# P4HA1, Prolyl 4-hydroxylase subunit alpha-1 in Bos taurus

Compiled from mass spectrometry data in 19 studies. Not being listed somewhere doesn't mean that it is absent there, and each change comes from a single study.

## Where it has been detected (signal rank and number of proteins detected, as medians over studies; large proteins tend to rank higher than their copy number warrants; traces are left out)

- granulosa cells; rank 240 of 4100 (1 study)
- 8-12 cell embryo; rank 210 of 1600 (1 study)
- embryo; rank 220 of 1700 (1 study)
- 4-6 cell embryo; rank 230 of 1600 (1 study)
- cumulus cells; rank 290 of 2100 (1 study)
- testis; rank 650 of 4400 (1 study)
- endometrial epithelial cells; rank 450 of 1700 (1 study)
- milk (Bos mutus with Bos taurus); rank 250 of 410 (1 study)
- milk; rank 280 of 410 (1 study)
- MDBK cells (Bos taurus with Caprine alphaherpesvirus 1); rank 790 of 3100 (1 study)
- oocytes; rank 380 of 700 (2 studies, 330 to 420)
- arcuate nucleus; rank 940 of 4300 (1 study)
- myoblasts; rank 1000 of 4800 (1 study)
- MDBK cells; rank 810 of 3100 (1 study)
- corpus luteum; rank 710 of 1700 (1 study)
- soft palate epithelial cells (Bos taurus with Foot-and-mouth disease virus); rank 1200 of 2400 (1 study)
- rumen epithelium; rank 1400 of 3000 (1 study)
- blastocyst; rank 1300 of 2200 (2 studies, 1000 to 1500)
- kidney; rank 2000 of 5200 (1 study)
- anterior pituitary; rank 1900 of 3800 (1 study)

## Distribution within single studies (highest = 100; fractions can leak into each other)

- 8-12 cell embryo 100, 4-6 cell embryo 93, blastocyst 25

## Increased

- heat inactivation after EV depletion vs no heat inactivation [small extracellular vesicles isolated by ultracentrifugation from foetal bovine serum]: 4-fold (n=3)
- heat inactivation after EV depletion vs heat inactivation before EV depletion [small extracellular vesicles isolated by ultracentrifugation from foetal bovine serum]: 3.1-fold (n=3)